**Thioredoxin domain-containing protein 17 (TXNDC17) in Bos taurus [A0AAA9T355]**

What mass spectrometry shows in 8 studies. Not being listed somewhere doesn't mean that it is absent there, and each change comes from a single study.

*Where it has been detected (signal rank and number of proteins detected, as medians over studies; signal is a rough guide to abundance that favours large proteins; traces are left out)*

- kidney: no. 900 of 5200 (1 study)
- submandibular gland: no. 760 of 3100 (1 study)
- corpus luteum: no. 870 of 1700 (1 study)
- vitreous humor: no. 790 of 1200 (1 study)
- testis: no. 1600 of 4400 (1 study)
- blastocyst: no. 1300 of 2300 (1 study)
- rumen epithelium: no. 1500 of 3000 (1 study)
- anterior pituitary: no. 2000 of 3800 (1 study)